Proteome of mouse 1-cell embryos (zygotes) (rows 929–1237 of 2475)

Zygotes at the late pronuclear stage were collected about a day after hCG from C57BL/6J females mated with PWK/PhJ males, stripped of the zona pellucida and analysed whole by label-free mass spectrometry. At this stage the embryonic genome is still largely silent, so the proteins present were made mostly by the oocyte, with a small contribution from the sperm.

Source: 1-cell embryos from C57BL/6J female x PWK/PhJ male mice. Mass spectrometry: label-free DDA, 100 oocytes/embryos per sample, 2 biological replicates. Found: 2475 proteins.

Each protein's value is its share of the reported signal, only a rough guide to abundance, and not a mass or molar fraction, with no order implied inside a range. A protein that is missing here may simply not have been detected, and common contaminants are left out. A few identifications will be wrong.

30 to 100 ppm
Aladin (Aaas)
ATP-binding cassette sub-family D member 3 (Abcd3)
Lysophosphatidylserine lipase ABHD12 (Abhd12)
Active breakpoint cluster region-related protein (Abr)
Short-chain specific acyl-CoA dehydrogenase, mitochondrial (Acads)
Short/branched chain specific acyl-CoA dehydrogenase, mitochondrial (Acadsb)
ATP-citrate synthase (Acly)
Acyl-coenzyme A thioesterase 13 (Acot13)
A disintegrin and metalloproteinase with thrombospondin motifs 12 (Adamts12)
Alkyldihydroxyacetonephosphate synthase, peroxisomal (Agps)
Aldehyde dehydrogenase family 3 member A2 (Aldh3a2)
N-acetylglucosamine-6-phosphate deacetylase (Amdhd2)
Serine/threonine-protein phosphatase 6 regulatory ankyrin repeat subunit B (Ankrd44)
Acidic leucine-rich nuclear phosphoprotein 32 family member A (Anp32a)
AP-1 complex subunit mu-1 (Ap1m1)
AP-1 complex subunit mu-2 (Ap1m2)
AP-2 complex subunit beta (Ap2b1)
MICOS complex subunit Mic27 (Apool)
Rho GTPase-activating protein 1 (Arhgap1)
E3 ubiquitin-protein ligase ARIH1 (Arih1)
Actin-related protein 2/3 complex subunit 5-like protein (Arpc5l)
Aspartyl/asparaginyl beta-hydroxylase (Asph)
Sodium/potassium-transporting ATPase subunit beta-3 (Atp1b3)
ATP synthase F(1) complex subunit delta, mitochondrial (Atp5f1d)
ATP synthase F(0) complex subunit e, mitochondrial (Atp5me)
V-type proton ATPase subunit S1 (Atp6ap1)
Renin receptor (Atp6ap2)
V-type proton ATPase subunit D (Atp6v1d)
V-type proton ATPase subunit E 1 (Atp6v1e1)
Large proline-rich protein BAG6 (Bag6)
B-cell receptor-associated protein 31 (Bcap31)
Bleomycin hydrolase (Blmh)
3'(2'),5'-bisphosphate nucleotidase 1 (Bpnt1)
Basigin (Bsg)
Protein BTG4 (Btg4)
Mitotic checkpoint protein BUB3 (Bub3)
C2 domain-containing protein 5 (C2cd5)
Calumenin (Calu)
Coiled-coil domain-containing protein 136 (Ccdc136)
Coiled-coil domain-containing protein 69 (Ccdc69)
Cyclin-D1-binding protein 1 (Ccndbp1)
CD2-associated protein (Cd2ap)
Cadherin-1 (Cdh1)
Centrosomal protein of 55 kDa (Cep55)
Serine/threonine-protein kinase Chk1 (Chek1)
Charged multivesicular body protein 2a (Chmp2a)
Charged multivesicular body protein 5 (Chmp5)
Probable cytosolic iron-sulfur protein assembly protein CIAO1 (Ciao1)
Anamorsin (Ciapin1)
Citron Rho-interacting kinase (Cit)
Putative lipid scramblase CLPTM1 (Clptm1)
N-acylneuraminate cytidylyltransferase (Cmas)
CCHC-type zinc finger nucleic acid binding protein (Cnbp)
Cytosolic non-specific dipeptidase (Cndp2)
CCR4-NOT transcription complex subunit 7 (Cnot7)
Bifunctional coenzyme A synthase (Coasy)
Cordon-bleu protein-like 1 (Cobll1)
Copine-3 (Cpne3)
Adapter molecule crk (Crk)
Ketimine reductase mu-crystallin (Crym)
Cold shock domain-containing protein E1 (Csde1)
Casein kinase II subunit beta (Csnk2b)
Cysteine and glycine-rich protein 1 (Csrp1)
C-terminal-binding protein 2 (Ctbp2)
Src substrate cortactin (Cttn)
Cytochrome c1, heme protein, mitochondrial (Cyc1)
Aspartate--tRNA ligase, cytoplasmic (Dars1)
Spliceosome RNA helicase Ddx39b (Ddx39b)
Probable ATP-dependent RNA helicase DDX5 (Ddx5)
Sphingolipid delta(4)-desaturase DES1 (Degs1)
Dihydroorotate dehydrogenase (quinone), mitochondrial (Dhodh)
Dynein axonemal assembly factor 5 (Dnaaf5)
DnaJ homolog subfamily C member 3 (Dnajc3)
Dynamin-2 (Dnm2)
Protein DOP1B (Dop1b)
Protein dpy-30 homolog (Dpy30)
Enoyl-CoA hydratase domain-containing protein 3, mitochondrial (Echdc3)
116 kDa U5 small nuclear ribonucleoprotein component (Eftud2)
eIF-2-alpha kinase GCN2 (Eif2ak4)
Eukaryotic translation initiation factor 3 subunit B (Eif3b)
Eukaryotic translation initiation factor 3 subunit D (Eif3d)
Eukaryotic translation initiation factor 3 subunit E (Eif3e)
Eukaryotic translation initiation factor 3 subunit G (Eif3g)
Eukaryotic translation initiation factor 3 subunit I (Eif3i)
Eukaryotic translation initiation factor 3 subunit K (Eif3k)
Eukaryotic translation initiation factor 4B (Eif4b)
Eukaryotic translation initiation factor 4E (Eif4e)
ELMO domain-containing protein 2 (Elmod2)
Epidermal growth factor receptor substrate 15 (Eps15)
Epidermal growth factor receptor substrate 15-like 1 (Eps15l1)
Epidermal growth factor receptor kinase substrate 8 (Eps8)
Enhancer of rudimentary homolog (Erh)
Fatty-acid amide hydrolase 1 (Faah)
FAS-associated factor 1 (Faf1)
Protein FAM107B (Fam107b)
Phenylalanine--tRNA ligase alpha subunit (Farsa)
Phenylalanine--tRNA ligase beta subunit (Farsb)
F-box only protein 7 (Fbxo7)
Squalene synthase (Fdft1)
RNA-binding protein FUS (Fus)
RNA-binding protein FXR2 (Fxr2)
Glutamate--cysteine ligase regulatory subunit (Gclm)
Rab GDP dissociation inhibitor alpha (Gdi1)
Elongation factor G, mitochondrial (Gfm1)
Glyoxalase domain-containing protein 4 (Glod4)
Guanine nucleotide-binding protein G(i) subunit alpha-3 (Gnai3)
Guanine nucleotide-binding protein G(s) subunit alpha isoforms XLas (Gnas)
Guanine nucleotide-binding protein subunit beta-4 (Gnb4)
Golgin subfamily A member 5 (Golga5)
Golgi membrane protein 1 (Golm1)
Golgi reassembly-stacking protein 2 (Gorasp2)
GrpE protein homolog 1, mitochondrial (Grpel1)
Eukaryotic peptide chain release factor GTP-binding subunit ERF3A (Gspt1)
Histone H4 (H4c1)
Histone acetyltransferase type B catalytic subunit (Hat1)
Hydroxymethylglutaryl-CoA synthase, cytoplasmic (Hmgcs1)
Heterogeneous nuclear ribonucleoproteins C1/C2 (Hnrnpc)
Histone PARylation factor 1 (Hpf1)
Heat shock factor-binding protein 1 (Hsbp1)
Iron-sulfur cluster co-chaperone protein HscB (Hscb)
Hydroxysteroid dehydrogenase-like protein 2 (Hsdl2)
Heat shock 70 kDa protein 1B (Hspa1b/Hspa1a)
Ras GTPase-activating-like protein IQGAP2 (Iqgap2)
Iron-sulfur cluster assembly 1 homolog, mitochondrial (Isca1)
Inosine triphosphate pyrophosphatase (Itpa)
Inositol 1,4,5-trisphosphate-gated calcium channel ITPR1 (Itpr1)
Lysine--tRNA ligase (Kars1)
KH homology domain-containing protein 1B (Khdc1b)
Mast/stem cell growth factor receptor Kit (Kit)
Kinetochore-associated protein 1 (Kntc1)
Ragulator complex protein LAMTOR3 (Lamtor3)
Delta(14)-sterol reductase LBR (Lbr)
Phospholysine phosphohistidine inorganic pyrophosphate phosphatase (Lhpp)
U6 snRNA-associated Sm-like protein LSm4 (Lsm4)
Acyl-protein thioesterase 2 (Lypla2)
Lysophospholipase-like protein 1 (Lyplal1)
Microtubule-actin cross-linking factor 1, isoforms 1/2/3/4 (Macf1)
Serine/threonine-protein kinase greatwall (Mastl)
S-adenosylmethionine synthase isoform type-2 (Mat2a)
DNA replication licensing factor MCM2 (Mcm2)
DNA replication licensing factor MCM3 (Mcm3)
Protein Mdm4 (Mdm4)
NADP-dependent malic enzyme (Me1)
Mitochondrial fission factor (Mff)
Lactadherin (Mfge8)
Calcium uptake protein 1, mitochondrial (Micu1)
Ubiquitin carboxyl-terminal hydrolase MINDY-1 (Mindy1)
Ubiquitin carboxyl-terminal hydrolase MINDY-3 (Mindy3)
Malectin (Mlec)
Protein AF-10 (Mllt10)
Malonyl-CoA decarboxylase, mitochondrial (Mlycd)
MOB-like protein phocein (Mob4)
3-mercaptopyruvate sulfurtransferase (Mpst)
Cytochrome c oxidase subunit 1 (Mtco1)
Bifunctional methylenetetrahydrofolate dehydrogenase/cyclohydrolase, mitochondrial (Mthfd2)
Phosphatidylinositol-3-phosphate phosphatase MTMR7 (Mtmr7)
Unconventional myosin-X (Myo10)
Unconventional myosin-XVIIIa (Myo18a)
N-acetylated-alpha-linked acidic dipeptidase 2 (Naalad2)
ATP-dependent (S)-NAD(P)H-hydrate dehydratase (Naxd)
Nucleoporin NDC1 (Ndc1)
Acyl carrier protein, mitochondrial (Ndufab1)
NADH dehydrogenase [ubiquinone] 1 beta subcomplex subunit 10 (Ndufb10)
NADH dehydrogenase [ubiquinone] 1 beta subcomplex subunit 5, mitochondrial (Ndufb5)
NADH dehydrogenase [ubiquinone] iron-sulfur protein 2, mitochondrial (Ndufs2)
NADH dehydrogenase [ubiquinone] flavoprotein 1, mitochondrial (Ndufv1)
NADH dehydrogenase [ubiquinone] flavoprotein 2, mitochondrial (Ndufv2)
Adaptin ear-binding coat-associated protein 2 (Necap2)
Omega-amidase NIT2 (Nit2)
BOS complex subunit NOMO1 (Nomo1)
NOP protein chaperone 1 (Nopchap1)
NPC intracellular cholesterol transporter 1 (Npc1)
NEDD8 ultimate buster 1 (Nub1)
Nuclear pore complex protein Nup133 (Nup133)
Nuclear pore complex protein Nup54 (Nup54)
Nuclear pore glycoprotein p62 (Nup62)
Ornithine aminotransferase, mitochondrial (Oat)
OCIA domain-containing protein 1 (Ociad1)
UDP-N-acetylglucosamine--peptide N-acetylglucosaminyltransferase 110 kDa subunit (Ogt)
Oogenesin-3 (Oog3)
Succinyl-CoA:3-ketoacid coenzyme A transferase 1, mitochondrial (Oxct1)
Polyadenylate-binding protein-interacting protein 2B (Paip2b)
Protein mono-ADP-ribosyltransferase PARP4 (Parp4)
Pterin-4-alpha-carbinolamine dehydratase (Pcbd1)
Propionyl-CoA carboxylase beta chain, mitochondrial (Pccb)
Pericentriolar material 1 protein (Pcm1)
Pyruvate dehydrogenase protein X component, mitochondrial (Pdhx)
3-phosphoinositide-dependent protein kinase 1 (Pdpk1)
Chronophin (Pdxp)
Peroxisomal membrane protein PEX13 (Pex13)
Profilin-2 (Pfn2)
6-phosphogluconate dehydrogenase, decarboxylating (Pgd)
Membrane-associated progesterone receptor component 2 (Pgrmc2)
Phosphatidylinositol 4-kinase type 2-alpha (Pi4k2a)
Phosphatidylinositol 3-kinase catalytic subunit type 3 (Pik3c3)
Phosphoinositide 3-kinase regulatory subunit 4 (Pik3r4)
Peptidyl-prolyl cis-trans isomerase NIMA-interacting 1 (Pin1)
Peptidyl-prolyl cis-trans isomerase NIMA-interacting 4 (Pin4)
PITH domain-containing protein 1 (Pithd1)
Peptidyl-prolyl cis-trans isomerase H (Ppih)
Protein phosphatase 1B (Ppm1b)
Pre-mRNA-processing factor 19 (Prpf19)
26S proteasome non-ATPase regulatory subunit 12 (Psmd12)
26S proteasome non-ATPase regulatory subunit 14 (Psmd14)
26S proteasome non-ATPase regulatory subunit 6 (Psmd6)
26S proteasome non-ATPase regulatory subunit 7 (Psmd7)
26S proteasome non-ATPase regulatory subunit 8 (Psmd8)
Prostaglandin E synthase 3 (Ptges3)
Ester hydrolase C11orf54 homolog (Q91V76)
Ras-related protein Rab-10 (Rab10)
Ras-related protein Rab-18 (Rab18)
Ras-related protein Rab-22A (Rab22a)
Ras-related protein Rab-5A (Rab5a)
Ras-related protein Rab-8A (Rab8a)
Ras-related protein Rab-9A (Rab9a)
Rac GTPase-activating protein 1 (Racgap1)
Ras-related protein Rap-1b (Rap1b)
Protein RCC2 (Rcc2)
Receptor expression-enhancing protein 2 (Reep2)
Receptor expression-enhancing protein 5 (Reep5)
Retroelement silencing factor 1 (Resf1)
Riboflavin kinase (Rfk)
Replication protein A 70 kDa DNA-binding subunit (Rpa1)
Replication protein A 14 kDa subunit (Rpa3)
Large ribosomal subunit protein uL16 (Rpl10/Rpl10l)
Large ribosomal subunit protein eL14 (Rpl14)
Large ribosomal subunit protein eL20 (Rpl18a)
Large ribosomal subunit protein eL19 (Rpl19)
Large ribosomal subunit protein eL21 (Rpl21)
Large ribosomal subunit protein eL24 (Rpl24)
Large ribosomal subunit protein uL24 (Rpl26)
Large ribosomal subunit protein eL31 (Rpl31)
Large ribosomal subunit protein uL18 (Rpl5)
Large ribosomal subunit protein uL2 (Rpl8)
Small ribosomal subunit protein uS17 (Rps11)
Small ribosomal subunit protein uS15 (Rps13)
Small ribosomal subunit protein uS9 (Rps16)
Small ribosomal subunit protein eS21 (Rps21)
Small ribosomal subunit protein uS12 (Rps23)
Small ribosomal subunit protein eS26 (Rps26)
Small ribosomal subunit protein eS27-like (Rps27l)
Small ribosomal subunit protein uS4 (Rps9)
Ribonucleoside-diphosphate reductase subunit M2 (Rrm2)
RNA transcription, translation and transport factor protein (RTRAF)
Deoxynucleoside triphosphate triphosphohydrolase SAMHD1 (Samhd1)
SAP domain-containing ribonucleoprotein (Sarnp)
Ribosome maturation protein SBDS (Sbds)
Secretory carrier-associated membrane protein 1 (Scamp1)
Secretory carrier-associated membrane protein 3 (Scamp3)
Sec1 family domain-containing protein 2 (Scfd2)
Stromal cell-derived factor 2-like protein 1 (Sdf2l1)
Succinate dehydrogenase [ubiquinone] iron-sulfur subunit, mitochondrial (Sdhb)
Splicing factor 3B subunit 1 (Sf3b1)
Swi5-dependent recombination DNA repair protein 1 homolog (Sfr1)
Endophilin-B2 (Sh3glb2)
NAD-dependent protein deacylase sirtuin-5, mitochondrial (Sirt5)
Superkiller complex protein 8 (Skic8)
Choline transporter-like protein 2 (Slc44a2)
Structural maintenance of chromosomes protein 2 (Smc2)
Spermine synthase (Sms)
Sorting nexin-9 (Snx9)
Sorbin and SH3 domain-containing protein 1 (Sorbs1)
Sperm-associated antigen 1 (Spag1)
Cytospin-A (Specc1l)
Serine/arginine-rich splicing factor 1 (Srsf1)
Serine/arginine-rich splicing factor 2 (Srsf2)
Lupus La protein homolog (Ssb)
StAR-related lipid transfer protein 13 (Stard13)
Stathmin (Stmn1)
E3 ubiquitin-protein ligase CHIP (Stub1)
Syntaxin-5 (Stx5)
Succinate--CoA ligase [ADP/GDP-forming] subunit alpha, mitochondrial (Suclg1)
Surfeit locus protein 4 (Surf4)
DNA repair protein SWI5 homolog (Swi5)
Synaptojanin-1 (Synj1)
Transaldolase (Taldo1)
Threonine--tRNA ligase 1, cytoplasmic (Tars1)
Transferrin receptor protein 1 (Tfrc)
Threonine synthase-like 1 (Thnsl1)
Transmembrane 9 superfamily member 4 (Tm9sf4)
182 kDa tankyrase-1-binding protein (Tnks1bp1)
Mitochondrial import receptor subunit TOM70 (Tomm70)
TP53-binding protein 1 (Tp53bp1)
Tropomyosin alpha-1 chain (Tpm1/Tpm2)
E3 ubiquitin-protein ligase TRIP12 (Trip12)
Tubby-related protein 3 (Tulp3)
Dolichyl-diphosphooligosaccharide--protein glycosyltransferase subunit TUSC3 (Tusc3)
Ubiquitin-conjugating enzyme E2 H (Ube2h)
Ubiquitin-conjugating enzyme E2 L3 (Ube2l3)
Ubiquitin-conjugating enzyme E2 Q2 (Ube2q2/Ube2q1)
Ubiquitin-conjugating enzyme E2 S (Ube2s)
Ubiquitin-conjugating enzyme E2 variant 1 (Ube2v1/Ube2v2)
Ubiquitin-conjugating enzyme E2 variant 2 (Ube2v2)
Ubiquitin-protein ligase E3A (Ube3a)
Ubiquitin-like protein 4A (Ubl4a)
Ubiquinol-cytochrome c reductase complex assembly factor 2 (Uqcc2)
Cytochrome b-c1 complex subunit 9 (Uqcr10)
Cytochrome b-c1 complex subunit 7 (Uqcrb)
Vesicle-associated membrane protein 8 (Vamp8)
Vinculin (Vcl)
Vitamin K epoxide reductase complex subunit 1 (Vkorc1)
Vacuolar protein sorting-associated protein 4A (Vps4a)
Vesicle transport through interaction with t-SNAREs homolog 1B (Vti1b)
Wee1-like protein kinase 2 (Wee2)
Serine/threonine-protein kinase WNK2 (Wnk2)
Transcriptional coactivator YAP1 (Yap1)
YTH domain-containing family protein 3 (Ythdf3)
Zinc finger protein 57 (Zfp57)
Zinc finger ZZ-type and EF-hand domain-containing protein 1 (Zzef1)